Delta 1-piperideine-2-carboxylate reductase (dpkA), Pseudomonas putida [Q88GX6]

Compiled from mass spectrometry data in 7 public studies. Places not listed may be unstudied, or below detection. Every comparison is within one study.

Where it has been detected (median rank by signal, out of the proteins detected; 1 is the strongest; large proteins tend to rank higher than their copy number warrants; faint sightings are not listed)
  cultured cells  no. 940 of 2400 (6 studies, 790 to 1400)

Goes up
  CRISPRi PP_0751+PP_0814+PP_4189 vs control strain — Pseudomonas putida KT2440 CRISPRi strains engineered for isoprenol production — 1.7-fold (n=3)
  CRISPRi PP_0812+PP_0813+PP_0814 vs control strain — Pseudomonas putida KT2440 CRISPRi strains engineered for isoprenol production — 1.8-fold (n=3)

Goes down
  p-coumarate added to D-alanine and L-malate vs D-alanine and L-malate alone — engineered Pseudomonas putida KT2440 strain grown in M9 minimal medium — 3.3-fold (n=3)
  isoprenol vs no isoprenol — Pseudomonas putida KT2440 strain HGL0638 cultured in M9 glucose medium — 2.2-fold (n=3)